== ATPase H+ transporting accessory protein 1 (ATP6AP1) in Sus scrofa ==

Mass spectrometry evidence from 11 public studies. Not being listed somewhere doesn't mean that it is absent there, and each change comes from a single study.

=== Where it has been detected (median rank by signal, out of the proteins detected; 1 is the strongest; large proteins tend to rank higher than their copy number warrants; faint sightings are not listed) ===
• cerebrospinal fluid	rank 120 of 740 (1 study)
• sperm	rank 390 of 1800 (1 study)
• caudate nucleus	rank 1200 of 5100 (1 study)
• anterior pituitary cells	rank 1600 of 6400 (1 study)
• kidney	rank 1400 of 3300 (1 study)
• lung	rank 2000 of 6100 (1 study)
• cerebral cortex	rank 1700 of 4600 (1 study)
• pancreatic ductal organoids	rank 2400 of 8300 (1 study)
• pituitary gland	rank 2800 of 6400 (1 study)
• liver	rank 2900 of 5600 (1 study)
• longissimus dorsi muscle	rank 3400 of 5100 (1 study)
• pancreas	rank 4100 of 6500 (2 studies, 4100 to 4200)

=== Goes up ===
• longissimus dorsi muscle of large-body Lijiang pigs; 6 months vs 0 months old, large-body Lijiang pigs: 6.1× (n=3)